tsaD (tRNA N6-adenosine threonylcarbamoyltransferase), Escherichia coli [P05852]

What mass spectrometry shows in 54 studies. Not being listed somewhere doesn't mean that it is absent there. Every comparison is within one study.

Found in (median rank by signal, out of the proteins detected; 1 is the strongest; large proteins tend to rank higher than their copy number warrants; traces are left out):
cultured cells (Escherichia coli with Escherichia virus T7)  no. 960 of 2700 (1 study)
cultured cells  no. 900 of 1900 (49 studies, middle half 710 to 1000)
biofilm  no. 1300 of 2400 (1 study)
cultured cells (Escherichia coli with Escherichia phage hildybeyeler)  no. 1400 of 2400 (1 study)

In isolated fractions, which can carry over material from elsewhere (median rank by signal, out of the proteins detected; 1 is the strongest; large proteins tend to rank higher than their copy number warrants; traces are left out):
cultured cells, protein aggregates  no. 230 of 2400 (1 study)
cultured cells, membrane vesicles  no. 290 of 1500 (1 study)
cultured cells, membrane vesicles, gradient fraction 8  no. 340 of 2000 (1 study)
cultured cells, membrane vesicles, gradient fraction 10  no. 260 of 1100 (1 study)
cultured cells, membrane vesicles, gradient fraction 7  no. 390 of 2000 (1 study)
cultured cells, membrane vesicles, gradient fraction 11  no. 420 of 1900 (1 study)
cultured cells, membranes  no. 460 of 2000 (1 study)
cultured cells, membrane vesicles, gradient fraction 6  no. 470 of 2000 (1 study)
cultured cells, membrane vesicles, gradient fraction 5  no. 520 of 2000 (1 study)
cultured cells, membrane vesicles, gradient fraction 4  no. 560 of 2000 (1 study)

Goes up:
aerobic vs anaerobic growth, wild type — Escherichia coli K-12 MG1655 cells grown in MOPS glucose minimal medium — 1.5× (n=3)
45 min outgrowth vs stationary phase (0 min) — Escherichia coli K-12 cells growing in LB — 5.6× (n=2)
90 min outgrowth vs stationary phase (0 min) — Escherichia coli K-12 cells growing in LB — 4.8× (n=2)

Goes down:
periplasmic hGH production (OmpA signal peptide) vs empty vector — Escherichia coli W3110 Δrha cells carrying a rhamnose-inducible expression vector, grown in LB — 1.8× (n=3)
periplasmic hGH production (PhoA signal peptide) vs empty vector — Escherichia coli W3110 Δrha cells carrying a rhamnose-inducible expression vector, grown in LB — 2.6× (n=3)
early stationary phase vs exponential phase — Escherichia coli K-12 DH5α cells grown in M9LB medium — 1.3× (n=3)
sdsR deletion vs wild type — Escherichia coli K-12 MG1655 cells grown in Gutnick minimal medium and nitrogen-starved for 24 h — 1.5× (n=3)